# Glycine max MI domain-containing protein (LOC100815729)

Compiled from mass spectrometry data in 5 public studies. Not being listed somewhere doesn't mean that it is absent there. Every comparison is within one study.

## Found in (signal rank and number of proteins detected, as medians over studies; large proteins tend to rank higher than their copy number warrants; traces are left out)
- radicle: #950 of 3100 (1 study)
- alternative protein food: #1600 of 4300 (1 study)
- root: #1900 of 5500 (1 study)
- seed: #2000 of 3500 (1 study)
- leaf: #3100 of 7200 (1 study)